== Sus scrofa XP_003353965, reticulocalbin-1 ==

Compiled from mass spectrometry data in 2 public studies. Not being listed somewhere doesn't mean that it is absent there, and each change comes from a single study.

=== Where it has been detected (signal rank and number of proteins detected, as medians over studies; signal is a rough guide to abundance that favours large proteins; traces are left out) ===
adenohypophysis — #560 of 2600 (1 study)
liver — #820 of 1500 (1 study)

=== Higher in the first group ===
GHR knockout vs wild type — adenohypophysis of 6-month-old pigs — 2.2x (n=4)